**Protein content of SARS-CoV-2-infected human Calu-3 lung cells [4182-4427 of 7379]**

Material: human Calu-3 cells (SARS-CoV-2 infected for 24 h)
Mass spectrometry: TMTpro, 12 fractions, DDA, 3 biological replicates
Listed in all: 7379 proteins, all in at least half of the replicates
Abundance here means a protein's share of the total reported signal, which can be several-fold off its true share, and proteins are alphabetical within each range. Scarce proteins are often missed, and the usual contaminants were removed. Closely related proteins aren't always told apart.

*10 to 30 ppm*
AAMDC
ABCB10
ABR
ACBD6
ACTR5
ADA
ADGRE5
AFTPH
AGPAT3
AHCYL1
AKR1C1
ALAD
AMFR
AMPD2
ANAPC5
ANKRD40
ANXA13
AQP5
ARHGAP8
ARHGEF18
ARID3B
ARL5B
ARRDC1
ATPAF2
BAG4
BRD1
BUD13
C2CD5
CASP7
CCDC22
CCDC9
CCNY
CDC20
CDC42EP4
CDC45
CERS6
CHMP6
CHUK
CIB1
CKAP2
CKMT1A
CLCN3
CLDN4
CLIC3
CMIP
CMTM6
COG8
COL2A1
COMMD4
COQ3
COX7B
CREBBP
CSRP2
CXorf38
DGKA
DHX35
DNA2
DNAAF10
DOCK1
DOCK5
DTD1
DYNLL2
ECSIT
EEF1AKMT4
EHMT2
EIF2AK3
EIF2D
EMC10
ENO2
EPN2
EXOC6B
FADS2
FAM20B
FARP2
FBXL20
FER
FIBP
FOXK2
FRYL
FTH1
FTL
FUNDC1
GALK2
GATC
GLUL
GNAI1
GNAQ
GULP1
HAUS4
HEATR5B
HIRA
HMGCR
HNF4A
HPF1
IAH1
IFIT5
IMPDH1
IMUP
INPP5K
INTS10
JUNB
KIF14
KIF5A
L1RE1
LAMB2
LANCL1
LMBRD1
LRIF1
MAEA
MAGI1
MAP3K7
MAPKAPK2
MBD4
MEAF6
MED12
MED24
MED27
METTL3
METTL9
MGME1
MGMT
MIDEAS
MINPP1
MIOS
MMGT1
MRI1
MRS2
MST1R
MTCL2
MTHFSD
MTMR1
NAALAD2
NABP2
NAV2
NCAM1
NDE1
NECAP1
NFXL1
NMI
NOL12
NR3C1
NRAS
NRBF2
NSD2
NSRP1
NTMT1
NUF2
PARS2
PDXP
PFDN6
PIK3C3
PIK3R1
PNISR
POLA2
POLE3
POP4
POU2F1
PPFIBP2
PPIE
PPIL3
PPP1R14B
PPP2R5E
PPP4R3B
PRCC
PRMT3
PRSS23
PTPN12
PTPN14
PUM2
QTRT1
RAB3IP
RAB6C
RABEP2
RAF1
RAI1
RALGAPB
RBFOX2
RBMX2
RBPMS
RFT1
RIMOC1
RNF149
RNGTT
RPF1
RPL22L1
RPL26L1
RUFY2
S100A4
SDE2
SEL1L3
SELENOS
SHOC2
SIPA1L3
SLC12A9
SLC17A5
SMIM12
SNX18
SP1
SP110
SPIN1
SRCIN1
SRP19
SS18L1
STAU2
STBD1
STRIP1
TAF6L
TANC1
TAOK1
TBC1D23
TBL1X
TDP2
TENT4B
TERF2IP
THUMPD3
TJAP1
TMT1A
TMX4
TOM1L1
TRIM21
TRIP4
TRMT2A
TTC7A
UBQLN1
UBTD2
UCKL1
UHRF2
UNC119B
USP19
VANGL1
VKORC1
VPS11
VPS28
WAC
WASH2P
WDR45B
WDR48
WWC1
YIPF6
YTHDC2
ZFYVE16
ZNF48
ZNF512B
ZNF592
ZNF687
ZWILCH